== P01055 (Bowman-Birk type proteinase inhibitor), Glycine max ==

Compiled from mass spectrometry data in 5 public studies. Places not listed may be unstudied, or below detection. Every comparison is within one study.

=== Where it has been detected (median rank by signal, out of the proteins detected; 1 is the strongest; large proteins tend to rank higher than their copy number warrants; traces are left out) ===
- tofu	#20 of 1300 (1 study)
- seed	#79 of 1800 (2 studies, 55 to 100)
- alternative protein food	#190 of 4300 (1 study)

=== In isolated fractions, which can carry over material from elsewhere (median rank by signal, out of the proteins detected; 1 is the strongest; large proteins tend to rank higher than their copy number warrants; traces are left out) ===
- seed, protein isolate	#48 of 220 (1 study)